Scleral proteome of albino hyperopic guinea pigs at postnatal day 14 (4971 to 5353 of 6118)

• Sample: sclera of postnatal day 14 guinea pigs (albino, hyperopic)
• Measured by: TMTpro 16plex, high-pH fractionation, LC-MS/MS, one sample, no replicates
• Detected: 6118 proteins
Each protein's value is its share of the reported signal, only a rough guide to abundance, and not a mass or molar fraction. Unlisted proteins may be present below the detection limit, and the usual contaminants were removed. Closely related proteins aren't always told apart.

Rank	Symbol	Protein id	Protein	Amount (ppm)
4971	LARGE1	H0VRT1	Uncharacterized protein	12
4972	SPAST	H0VD68	Spastin	12
4973	PLXDC1	A0A286XP62	PSI domain-containing protein	12
4974	RPF2	A0A286XND8	Brix domain-containing protein	12
4975	COMMD2	A0A286XCX9	COMM domain-containing protein	12
4976	Mrpl23	A0A286XSZ4	Uncharacterized protein	12
4977	TTC5	H0VDM7	Uncharacterized protein	12
4978	CWF19L1	H0VHY3	Uncharacterized protein	12
4979	PROC	H0VMC9	Uncharacterized protein	12
4980	TNFAIP2	H0VI18	Uncharacterized protein	12
4981	SLC41A3	A0A286XMA3	Uncharacterized protein	12
4982	MRPL41	A0A286XGK8	Uncharacterized protein	12
4983	ADCY3	H0V5R7	Adenylate cyclase	12
4984	RALGAPA1	A0A286XPS0	Rap-GAP domain-containing protein	12
4985	CDH5	A0A286Y053	Uncharacterized protein	12
4986	RNF2	H0UWH9	RING-type domain-containing protein	12
4987	LOC100732574	A0A286XJ67	General transcription factor IIH subunit	12
4988	H0W3L7	H0W3L7	Adaptin_N domain-containing protein	12
4989	ST3GAL4	H0V6Q9	Uncharacterized protein	12
4990	CDKN2AIPNL	H0VTL3	XRN2-binding (XTBD) domain-containing protein	12
4991	CTIF	H0UVC0	MIF4G domain-containing protein	12
4992	POLR2G	A0A286Y3A0	S1 domain-containing protein	12
4993	CCDC51	H0UW92	Uncharacterized protein	12
4994	RPL7L1	H0VYB8	Uncharacterized protein	12
4995	PRPS2	A0A286XCW4	Pribosyltran_N domain-containing protein	12
4996	PCDH18	H0UZY4	Uncharacterized protein	12
4997	UTP11	H0UVB5	U3 small nucleolar RNA-associated protein 11	12
4998	LOC100725217	H0WE17	Caspase 1	12
4999	SAAL1	H0V714	Uncharacterized protein	12
5000	NBEAL1	H0VBD3	Neurobeachin like 1	12
5001	FUNDC1	A0A286XBM2	Uncharacterized protein	12
5002	VCPIP1	H0VH14	OTU domain-containing protein	12
5003	WWTR1	A0A286XCR6	WW domain-containing protein	12
5004	DCAKD	A0A286Y3V3	Uncharacterized protein	12
5005	H0VHC3	H0VHC3	Rho-GAP domain-containing protein	12
5006	POLE3	A0A286XAE1	CBFD_NFYB_HMF domain-containing protein	12
5007	PALMD	H0VVA3	Uncharacterized protein	12
5008	PWP1	A0A286XYP6	WD_REPEATS_REGION domain-containing protein	12
5009	ISCA2	A0A286XVG8	Fe-S_biosyn domain-containing protein	12
5010	CHM	A0A286Y4S9	Rab proteins geranylgeranyltransferase component A	12
5011	SUFU	A0A286XT32	Suppressor of fused homolog	12
5012	Cltrn	H0VSG1	Collectrin domain-containing protein	12
5013	Ppil3	H0VCM9	Peptidyl-prolyl cis-trans isomerase	12
5014	LOC100724065	H0W2S1	Aldo_ket_red domain-containing protein	12
5015	ERBB2	H0V6A0	Receptor protein-tyrosine kinase	12
5016	GDF10	H0V2Z0	Bone morphogenetic protein 3	12
5017	CCNT1	A0A286XUF9	CYCLIN domain-containing protein	12
5018	ANGEL2	A0A286XPZ7	Endo/exonuclease/phosphatase domain-containing protein	12
5019	CMSS1	H0VRL1	Uncharacterized protein	12
5020	PAFAH2	H0V0Y4	Platelet-activating factor acetylhydrolase	12
5021	PQLC1	H0VU85	Solute carrier family 66 member 2	12
5022	DNMBP	H0V6N5	Uncharacterized protein	12
5023	LDB1	H0VGL5	LID domain-containing protein	12
5024	CAAP1	A0A286XM16	Uncharacterized protein	12
5025	MB21D2	A0A286Y1R1	Mab-21 domain-containing protein	12
5026	LOC100720389	H0VN95	MAGE domain-containing protein	12
5027	DOCK10	A0A286XZF9	Uncharacterized protein	12
5028	TTC8	H0UUH7	Uncharacterized protein	12
5029	SFRP1	A0A286XP21	Uncharacterized protein	12
5030	MAEA	H0VIC8	Uncharacterized protein	12
5031	RHBDF2	H0VFM2	Rhomboid domain-containing protein	12
5032	TRDN	A0A286XMJ7	Triadin	12
5033	COL11A2	A0A286Y2P1	Fibrillar collagen NC1 domain-containing protein	12
5034	A0A286XGT2	A0A286XGT2	Ig-like domain-containing protein	12
5035	ABCD1	H0VJT3	ABC transporter domain-containing protein	12
5036	MRPL22	H0V8J0	Uncharacterized protein	12
5037	PHF10	H0WB97	Uncharacterized protein	12
5038	TMEM179B	H0V726	Uncharacterized protein	12
5039	DOCK8	A0A286XVV9	Uncharacterized protein	12
5040	Q91XQ9	Q91XQ9	Prolyl 4-hydroxylase alpha subunit	12
5041	INTS11	A0A286XYK5	Uncharacterized protein	12
5042	MRPS18B	H0VTA1	Uncharacterized protein	12
5043	HAX1	H0V9T0	HCLS1-associated protein X-1	12
5044	AFMID	H0VW09	Kynurenine formamidase	12
5045	NUP188	H0V2C8	Uncharacterized protein	12
5046	TNFSF12	H0WCD8	TNF superfamily member 12	12
5047	PDE6B	H0W2R8	Phosphodiesterase	12
5048	TSC22D4	A0A286XBT7	Uncharacterized protein	12
5049	IMP4	H0W7B1	IMP4, U3 small nucleolar ribonucleoprotein	12
5050	RAB11FIP2	A0A286XZE0	Uncharacterized protein	12
5051	RFK	A0A286XNW9	Flavokinase domain-containing protein	12
5052	ARIH2	A0A286XV86	RBR-type E3 ubiquitin transferase	11
5053	RAPH1	A0A286XSD0	Ras association (RalGDS/AF-6) and pleckstrin homology domains 1	11
5054	ZFYVE26	A0A286XCC0	FYVE-type domain-containing protein	11
5055	A0A286XLW8	A0A286XLW8	Ig-like domain-containing protein	11
5056	CCM2	A0A286XHF5	PID domain-containing protein	11
5057	SCOC	A0A286XM89	Uncharacterized protein	11
5058	LOC100731358	H0W985	Beta_elim_lyase domain-containing protein	11
5059	FAF1	H0UVK1	UAS domain-containing protein	11
5060	CCDC88B	H0W782	Uncharacterized protein	11
5061	UBR2	A0A286XK11	E3 ubiquitin-protein ligase	11
5062	WRB	A0A286Y5J8	Guided entry of tail-anchored proteins factor 1	11
5063	DCX	H0UUE2	Uncharacterized protein	11
5064	GNG3	A0A286XAH1	Guanine nucleotide-binding protein subunit gamma	11
5065	PMVK	H0V6W2	Phosphomevalonate kinase	11
5066	FIBP	H0UZT5	Uncharacterized protein	11
5067	TTC26	H0VAR0	Intraflagellar transport protein 56	11
5068	KRI1	H0VGM5	Kri1_C domain-containing protein	11
5069	PIP5K1A	H0UXZ0	PIPK domain-containing protein	11
5070	FOSB	A0A286Y260	BZIP domain-containing protein	11
5071	GTF2E1	H0VF39	HTH TFE/IIEalpha-type domain-containing protein	11
5072	RXRB	H0VPW3	Uncharacterized protein	11
5073	PDZD8	A0A286X853	Uncharacterized protein	11
5074	SDR39U1	H0VIS2	Uncharacterized protein	11
5075	ERCC3	H0UXU8	Uncharacterized protein	11
5076	PRKAG2	H0VTY2	Uncharacterized protein	11
5077	HACL1	H0W7R0	Uncharacterized protein	11
5078	EIF1AD	A0A286XKU3	S1-like domain-containing protein	11
5079	ASAP2	A0A286Y4N5	Uncharacterized protein	11
5080	CRTC1	A0A286Y5W3	Uncharacterized protein	11
5081	PARS2	H0VX81	AA_TRNA_LIGASE_II domain-containing protein	11
5082	PCIF1	H0UT92	WW domain-containing protein	11
5083	SCAF11	H0V4M3	RING-type domain-containing protein	11
5084	NCF2	H0VDF8	Uncharacterized protein	11
5085	LRP6	A0A286XQY2	Low-density lipoprotein receptor-related protein	11
5086	CDK4	A0A286X834	Protein kinase domain-containing protein	11
5087	LRIG3	H0VJB6	Uncharacterized protein	11
5088	TP53I11	A0A286XP33	Uncharacterized protein	11
5089	MTMR3	A0A286XBU8	Uncharacterized protein	11
5090	C1RL	A0A286XRR3	Uncharacterized protein	11
5091	RETSAT	H0WB53	Uncharacterized protein	11
5092	MALT1	H0VLK2	Uncharacterized protein	11
5093	CNNM4	H0VEV0	Uncharacterized protein	11
5094	WDR75	H0VNL3	Uncharacterized protein	11
5095	PLEKHA7	A0A286XMD7	PH domain-containing protein	11
5096	PLXNA2	H0VCU9	Sema domain-containing protein	11
5097	HOMER1	A0A286XH91	Uncharacterized protein	11
5098	NT5DC1	H0VEK1	5'-nucleotidase domain containing 1	11
5099	BECN1	A0A286Y178	Uncharacterized protein	11
5100	PRKCE	H0VV11	Protein kinase C epsilon type	11
5101	ATM	H0VI73	Serine-protein kinase ATM	11
5102	EPM2A	A0A286Y4M1	EPM2A, laforin glucan phosphatase	11
5103	TWISTNB	A0A286Y4L5	SHS2_Rpb7-N domain-containing protein	11
5104	CAMK4	H0V9B3	Calcium/calmodulin dependent protein kinase IV	11
5105	FBXO22	H0VZJ9	FIST_C domain-containing protein	11
5106	RALGAPB	A0A286XIS9	Rap-GAP domain-containing protein	11
5107	VMO1	A0A286Y5A5	Uncharacterized protein	11
5108	LTN1	H0V8N1	RING-type domain-containing protein	11
5109	AP3B2	H0VJP8	AP-3 complex subunit beta	11
5110	RBM45	H0UUG5	Uncharacterized protein	11
5111	Tpcn1	H0V5H5	Two pore channel 1	11
5112	NTHL1	H0V0C1	Endonuclease III-like protein 1	11
5113	EDEM3	A0A286XFN5	alpha-1,2-Mannosidase	11
5114	VPS13A	H0V8Q3	Uncharacterized protein	11
5115	BMPR2	A0A286XKP8	Receptor protein serine/threonine kinase	11
5116	LOC106024971	H0VXA6	Thioredoxin domain-containing protein	11
5117	KDM2A	H0V9E5	Uncharacterized protein	11
5118	BRD2	A0A286XB90	Uncharacterized protein	11
5119	ETV6	A0A286Y5H3	Uncharacterized protein	11
5120	NELFA	H0WBC7	Negative elongation factor complex member A	11
5121	CASTOR1	H0VRD0	Uncharacterized protein	11
5122	SEPSECS	A0A286XPG3	O-phosphoseryl-tRNA(Sec) selenium transferase	11
5123	DHX38	H0VPY7	Uncharacterized protein	11
5124	OLFM1	H0W0L9	Olfactomedin-like domain-containing protein	11
5125	PRDM2	A0A286Y2I9	Uncharacterized protein	11
5126	LRCH3	A0A286XIZ8	Calponin-homology (CH) domain-containing protein	11
5127	RETREG2	H0V3G8	Uncharacterized protein	11
5128	TMEM63B	A0A286Y5L7	Uncharacterized protein	11
5129	STXBP5	A0A286X8S8	V-SNARE coiled-coil homology domain-containing protein	11
5130	WDR24	H0VSZ3	WD_REPEATS_REGION domain-containing protein	11
5131	SLC2A9	A0A286XGQ7	MFS domain-containing protein	11
5132	COMMD1	H0UXQ7	COMM domain-containing protein	11
5133	ADARB1	H0W0L7	Adenosine deaminase, RNA specific B1	11
5134	RHOC	H0VRA2	Uncharacterized protein	11
5135	DIMT1	H0VEJ4	rRNA adenine N(6)-methyltransferase	11
5136	CARNS1	H0W455	ATP-grasp domain-containing protein	11
5137	INTS13	H0VSC0	Integrator complex subunit 13	11
5138	PLEK	H0V129	Uncharacterized protein	10
5139	SLAIN2	A0A286XJE2	Uncharacterized protein	10
5140	MCAT	H0W205	PKS_AT domain-containing protein	10
5141	DVL2	H0W6F7	Uncharacterized protein	10
5142	DNTTIP1	H0VM95	DNTTIP1_dimer domain-containing protein	10
5143	ZC3H13	H0UUD6	C3H1-type domain-containing protein	10
5144	MRPL3	H0WDQ8	Uncharacterized protein	10
5145	WDR4	A0A286XKT9	tRNA (guanine-N(7)-)-methyltransferase non-catalytic subunit WDR4	10
5146	DYNLT1	H0V2U4	Uncharacterized protein	10
5147	C1QTNF1	A0A286XLC2	Adiponectin P	10
5148	SIX5	H0VQN9	Homeobox domain-containing protein	10
5149	PURG	A0A286Y1B1	Uncharacterized protein	10
5150	FABP7	H0VQ57	FABP domain-containing protein	10
5151	Zfp91	H0VJX1	Uncharacterized protein	10
5152	RCC1L	H0UU25	Uncharacterized protein	10
5153	ANKLE2	A0A286XUI6	LEM domain-containing protein	10
5154	EVL	A0A286XNU8	WH1 domain-containing protein	10
5155	ATP2C1	A0A286XVH3	Calcium-transporting ATPase	10
5156	KAT7	H0UX50	Histone acetyltransferase	10
5157	STRBP	H0VFG9	Uncharacterized protein	10
5158	DDR2	H0VF90	Discoidin domain receptor tyrosine kinase 2	10
5159	TBC1D7	A0A286XY43	Rab-GAP TBC domain-containing protein	10
5160	RAB43	H0W0J2	Uncharacterized protein	10
5161	FAM92A	H0VAW9	CBY1 interacting BAR domain containing 1	10
5162	STK32A	H0VBA8	Protein kinase domain-containing protein	10
5163	EIF4EBP1	A0A286Y279	Uncharacterized protein	10
5164	RABGGTB	H0UUF1	Geranylgeranyl transferase type-2 subunit beta	10
5165	VANGL1	A0A286XX25	Vang-like protein	10
5166	COX4I2	H0VGE1	Uncharacterized protein	10
5167	XPA	H0UWG5	XPA, DNA damage recognition and repair factor	10
5168	Hopx	A0A286Y2S7	Homeobox domain-containing protein	10
5169	LRAT	A0A286XQ33	LRAT domain-containing protein	10
5170	FTSJ3	H0VJ21	pre-rRNA processing protein FTSJ3	10
5171	MEF2C	A0A286XJ05	MADS-box domain-containing protein	10
5172	HMGA2	H0VN16	High mobility group AT-hook 2	10
5173	LDLRAP1	A0A286Y0L1	PID domain-containing protein	10
5174	B3GALNT1	H0UZH9	Hexosyltransferase	10
5175	PITPNM1	H0VIN3	DDHD domain-containing protein	10
5176	UBE2Q1	H0UWA1	UBIQUITIN_CONJUGAT_2 domain-containing protein	10
5177	DMXL1	H0V8U1	Dmx like 1	10
5178	SWS1	Q698K7	Violet-sensitive visual pigment	10
5179	LSM1	A0A286XXZ9	U6 snRNA-associated Sm-like protein LSm1	10
5180	UBE2G2	A0A286XA49	UBIQUITIN_CONJUGAT_2 domain-containing protein	10
5181	MAF1	A0A286XPI4	Repressor of RNA polymerase III transcription MAF1	10
5182	ALX4	H0W9J7	Uncharacterized protein	10
5183	TDRD3	H0VGW3	Tudor domain containing 3	10
5184	GRAMD4	H0VMG6	GRAM domain-containing protein	10
5185	TFIP11	H0UTR3	Tuftelin-interacting protein 11	10
5186	ROM1	H0VX59	Retinal outer segment membrane protein 1	10
5187	Mug1	H0W8R4	Uncharacterized protein	10
5188	MRPS21	H0W654	Uncharacterized protein	10
5189	MPP2	H0VUK3	Uncharacterized protein	10
5190	NMD3	H0V6P9	60S ribosomal export protein NMD3	10
5191	BRD7	H0VTF2	Bromo domain-containing protein	10
5192	RHOQ	H0VBI0	Uncharacterized protein	9.9
5193	MOSPD1	H0VIP8	MSP domain-containing protein	9.9
5194	ERCC2	H0VTQ9	Helicase ATP-binding domain-containing protein	9.9
5195	H0WDE0	H0WDE0	Ig-like domain-containing protein	9.9
5196	PIH1D1	H0WD55	Uncharacterized protein	9.9
5197	PIGB	H0VJP5	Mannosyltransferase	9.9
5198	LOC100727296	A0A286XTJ2	Dol-P-Glc:Glc(2)Man(9)GlcNAc(2)-PP-Dol alpha-1,2-glucosyltransferase	9.9
5199	TMEM67	H0VAY1	Uncharacterized protein	9.9
5200	MOG	H0W7D4	Myelin-oligodendrocyte glycoprotein	9.9
5201	INTS7	H0VS88	Uncharacterized protein	9.9
5202	MED4	A0A286XWD6	Mediator of RNA polymerase II transcription subunit 4	9.9
5203	STARD3NL	H0V321	MENTAL domain-containing protein	9.9
5204	HEATR5B	H0VKU8	HEAT repeat containing 5B	9.8
5205	LOC100723758	A0A286X971	Uncharacterized protein	9.8
5206	RPP14	H0V2T1	Uncharacterized protein	9.8
5207	MED1	A0A286XXD6	Mediator of RNA polymerase II transcription subunit 1	9.8
5208	ARHGAP18	H0V1Q0	Rho-GAP domain-containing protein	9.8
5209	UNK	H0VLZ4	Uncharacterized protein	9.8
5210	SYN2	H0VBU1	Uncharacterized protein	9.8
5211	SYTL2	H0V932	Synaptotagmin like 2	9.8
5212	PTPRJ	A0A286XHA0	Protein tyrosine phosphatase, receptor type J	9.8
5213	LOC100734193	H0UW22	ERCC excision repair 5, endonuclease	9.7
5214	MED14	A0A286XEY1	Mediator of RNA polymerase II transcription subunit 14	9.7
5215	DEPTOR	H0VNU9	Uncharacterized protein	9.7
5216	YIPF2	H0VZP7	Protein YIPF	9.7
5217	PTS	A0A286XXK8	6-pyruvoyl tetrahydrobiopterin synthase	9.7
5218	GMEB1	A0A286XB74	SAND domain-containing protein	9.7
5219	MST1	H0VJ51	Uncharacterized protein	9.7
5220	SNX21	H0VM99	PX domain-containing protein	9.7
5221	SDE2	H0VRS0	Sde2_N_Ubi domain-containing protein	9.7
5222	SCAF1	H0VZQ5	SR-related CTD associated factor 1	9.7
5223	LRRC1	H0V0T3	Uncharacterized protein	9.6
5224	COMMD3	H0VTC1	COMM domain-containing protein	9.6
5225	LAMA5	H0VEZ0	Uncharacterized protein	9.6
5226	ADAMTSL1	A0A286XB54	Uncharacterized protein	9.6
5227	INTS2	H0VJP9	Uncharacterized protein	9.6
5228	ADAM15	H0UVJ8	Uncharacterized protein	9.6
5229	KIF12	H0VRX9	Kinesin-like protein	9.6
5230	DDHD2	H0VRB8	Uncharacterized protein	9.6
5231	DCAF1	H0V776	LisH domain-containing protein	9.6
5232	SIX2	H0VTL6	Homeobox domain-containing protein	9.6
5233	ZNHIT6	H0UVT6	HIT-type domain-containing protein	9.6
5234	SCARA5	H0VY91	Scavenger receptor class A member 5	9.5
5235	PEX3	A0A286Y6A6	Uncharacterized protein	9.5
5236	INPP5K	H0V8T7	IPPc domain-containing protein	9.5
5237	RAB33B	A0A286X7N7	Uncharacterized protein	9.5
5238	GPSM1	A0A286XWV8	Uncharacterized protein	9.5
5239	MRPL19	H0VUG4	Uncharacterized protein	9.5
5240	DUSP28	H0W8W9	Uncharacterized protein	9.5
5241	SMC6	H0VRR6	AAA_23 domain-containing protein	9.4
5242	TXNDC15	H0V2G5	Thioredoxin domain-containing protein	9.4
5243	PARP14	H0WE24	Poly [ADP-ribose] polymerase	9.4
5244	FCHSD2	H0VIX8	Uncharacterized protein	9.4
5245	IGKV4-1	A0A286XJ56	Ig-like domain-containing protein	9.4
5246	ADAMTS2	H0UVL3	Uncharacterized protein	9.4
5247	UBAC1	H0VB89	Uncharacterized protein	9.4
5248	TRIM24	H0VIW5	Tripartite motif containing 24	9.4
5249	ZEB1	A0A286Y247	Uncharacterized protein	9.4
5250	Bloc1s5	A0A286X763	Biogenesis of lysosome-related organelles complex 1 subunit 5	9.4
5251	ATG101	H0VTH9	Uncharacterized protein	9.3
5252	SGF29	H0W6V0	SGF29 C-terminal domain-containing protein	9.3
5253	RBM33	A0A286XJ24	RRM domain-containing protein	9.3
5254	CTDP1	H0UYY7	Uncharacterized protein	9.3
5255	DAP3	A0A286X979	Uncharacterized protein	9.3
5256	ST5	H0VAI2	UDENN domain-containing protein	9.3
5257	SMPD2	H0V029	Endo/exonuclease/phosphatase domain-containing protein	9.3
5258	CCDC115	H0VFK9	Vacuolar ATPase assembly protein VMA22	9.3
5259	BCS1L	H0UYT9	Uncharacterized protein	9.3
5260	ABHD4	H0UUV8	AB hydrolase-1 domain-containing protein	9.3
5261	SOAT1	H0VN47	O-acyltransferase	9.3
5262	TAMM41	H0VE01	Phosphatidate cytidylyltransferase, mitochondrial	9.2
5263	METTL3	H0UYU0	Uncharacterized protein	9.2
5264	TAF12	H0VDR0	TFIID_20kDa domain-containing protein	9.2
5265	FOXP2	A0A286XZY9	Fork-head domain-containing protein	9.2
5266	SEC22A	H0VE11	Longin domain-containing protein	9.2
5267	TPP1	H0VLM9	Peptidase S53 domain-containing protein	9.2
5268	DENND1A	H0VRA6	UDENN domain-containing protein	9.2
5269	EARS2	H0V8S5	tRNA-synt_1c domain-containing protein	9.2
5270	SSU72	H0UY31	Uncharacterized protein	9.2
5271	CHD2	H0V6B9	Chromodomain helicase DNA binding protein 2	9.2
5272	A0A286X9C4	A0A286X9C4	Ig-like domain-containing protein	9.2
5273	SCYL3	H0W377	Protein kinase domain-containing protein	9.2
5274	GTF3C3	H0V892	Uncharacterized protein	9.2
5275	IGFBP4	H0VBG5	Insulin like growth factor binding protein 4	9.1
5276	DPCD	H0V5L7	Uncharacterized protein	9.1
5277	SMUG1	A0A286Y4Y0	Uncharacterized protein	9.1
5278	AGTRAP	A0A286Y4T8	Uncharacterized protein	9.1
5279	LOC100725517	H0V5I7	Myotubularin phosphatase domain-containing protein	9.1
5280	GAREM1	H0W374	GRB2 associated regulator of MAPK1 subtype 1	9.1
5281	IQSEC2	H0VDQ4	SEC7 domain-containing protein	9.1
5282	TMEM63A	H0W750	Uncharacterized protein	9
5283	TCF25	A0A286X8Y5	Uncharacterized protein	9
5284	SCG2	A0A286XF62	Secretogranin II	9
5285	CCDC86	A0A286Y4C8	Uncharacterized protein	9
5286	BIRC6	H0VNK5	Baculoviral IAP repeat containing 6	9
5287	C8orf37	A0A286X9F4	Cilia- and flagella-associated protein 418	9
5288	ZNF593	A0A286XXR7	C2H2-type domain-containing protein	9
5289	EVA1B	H0W0U8	FAM176 domain-containing protein	9
5290	SH3BP5L	A0A286Y361	Uncharacterized protein	9
5291	Mrpl30	H0VHI3	Ribosomal_L30 domain-containing protein	9
5292	MRPL13	H0V6B0	Uncharacterized protein	9
5293	SZRD1	A0A286XR12	SUZ domain-containing protein	9
5294	CD36	H0UU29	Uncharacterized protein	9
5295	PAK1IP1	A0A286XYA1	Uncharacterized protein	8.9
5296	MDK	H0V9W0	Uncharacterized protein	8.9
5297	KIAA0513	H0W6Z1	Uncharacterized protein	8.9
5298	PAK4	H0W783	Non-specific serine/threonine protein kinase	8.9
5299	FUK	H0VSF2	L-fucose kinase	8.9
5300	CLMP	H0V2J3	Uncharacterized protein	8.9
5301	HDAC4	H0VMW7	Histone deacetylase	8.9
5302	PIAS1	H0V9Q5	Uncharacterized protein	8.9
5303	DIPK2A	H0VEB9	PIP49_C domain-containing protein	8.9
5304	MGRN1	H0VTU3	RING-type domain-containing protein	8.8
5305	Egln1	H0W0S1	Fe2OG dioxygenase domain-containing protein	8.8
5306	CCDC28B	A0A286XEX0	Uncharacterized protein	8.8
5307	TNIP1	A0A286Y4M5	Uncharacterized protein	8.8
5308	RASA3	H0VAX9	Uncharacterized protein	8.8
5309	CHPT1	H0UVN9	Uncharacterized protein	8.8
5310	ATP11C	A0A286XT62	Phospholipid-transporting ATPase	8.8
5311	CYBB	H0UXC6	FAD-binding FR-type domain-containing protein	8.8
5312	RANBP10	A0A286XBA8	Uncharacterized protein	8.8
5313	MRPL48	H0VNE0	Ribosomal_S10 domain-containing protein	8.8
5314	PLEKHF2	A0A286XYJ1	Uncharacterized protein	8.7
5315	H0V6Y9	H0V6Y9	RRM domain-containing protein	8.7
5316	TMEM94	H0V3K2	Uncharacterized protein	8.7
5317	DOCK6	H0WAX8	Dedicator of cytokinesis 6	8.7
5318	BAG4	A0A286XSZ9	BAG domain-containing protein	8.7
5319	PCBP4	H0VRF9	Uncharacterized protein	8.7
5320	CUNH8orf33	H0W3X1	Chromosome 8 open reading frame 33	8.7
5321	CAMKK2	H0VA11	Protein kinase domain-containing protein	8.6
5322	TRMT2A	A0A286XBP5	RRM domain-containing protein	8.6
5323	ANGPTL6	A0A286XDT9	Fibrinogen C-terminal domain-containing protein	8.6
5324	CROT	H0VJ12	Carn_acyltransf domain-containing protein	8.6
5325	BCHE	H0V4F8	Carboxylic ester hydrolase	8.6
5326	ATP8B2	A0A286XPK3	Phospholipid-transporting ATPase	8.6
5327	RHBDD1	H0UUJ6	Rhomboid domain-containing protein	8.6
5328	PTPRF	H0VGN7	Uncharacterized protein	8.5
5329	Kazn	H0VAG6	Uncharacterized protein	8.5
5330	ZZEF1	H0VA54	Uncharacterized protein	8.5
5331	H0VYV4	H0VYV4	Tumor protein p53 binding protein 1	8.5
5332	PUM2	A0A286X824	PUM-HD domain-containing protein	8.5
5333	KIAA2013	H0WAZ2	Uncharacterized protein	8.5
5334	Atg9a	H0W8I5	Autophagy-related protein 9	8.4
5335	NDUFAF4	A0A286XS05	Uncharacterized protein	8.4
5336	SMG1	H0VLT8	SMG1, nonsense mediated mRNA decay associated PI3K related kinase	8.4
5337	LYSMD3	A0A286XNI3	LysM domain-containing protein	8.4
5338	DEGS1	H0VCX3	Lipid_DES domain-containing protein	8.4
5339	DCP1A	H0UT43	mRNA_decap_C domain-containing protein	8.4
5340	CLCN7	A0A286XLV0	Chloride channel protein	8.4
5341	NFATC4	H0VQZ4	RHD domain-containing protein	8.4
5342	HEPACAM	H0VAI6	Ig-like domain-containing protein	8.4
5343	Lox	H0WAI6	Uncharacterized protein	8.4
5344	UCKL1	H0V9J7	Uridine-cytidine kinase	8.3
5345	CCDC97	A0A286XJM0	DUF2052 domain-containing protein	8.3
5346	NOC2L	A0A286Y671	Uncharacterized protein	8.3
5347	HEPH	A0A286XKZ0	Uncharacterized protein	8.3
5348	NEK3	H0V4H5	Protein kinase domain-containing protein	8.3
5349	BPTF	H0W6A5	Uncharacterized protein	8.2
5350	CAPN7	H0VTP5	Calpain catalytic domain-containing protein	8.2
5351	ZNF512B	H0VSF4	Uncharacterized protein	8.2
5352	FBXO38	H0VLE8	F-box domain-containing protein	8.2
5353	MPDU1	A0A286XRF7	Uncharacterized protein	8.2